Title: Os04g0445700, 3-oxoacyl-[acyl-carrier-protein] synthase in Oryza sativa

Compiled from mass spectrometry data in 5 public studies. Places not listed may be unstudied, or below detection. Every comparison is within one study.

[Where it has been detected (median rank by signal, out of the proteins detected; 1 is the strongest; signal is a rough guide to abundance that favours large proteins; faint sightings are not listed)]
  leaf [no. 970 of 7500 (3 studies, 940 to 2500)]
  seed [no. 1200 of 6000 (1 study)]
  shoot (Oryza sativa with Rhizoctonia solani) [no. 1900 of 4300 (1 study)]
  seedling [no. 1900 of 4200 (1 study)]
  shoot [no. 2000 of 4300 (1 study)]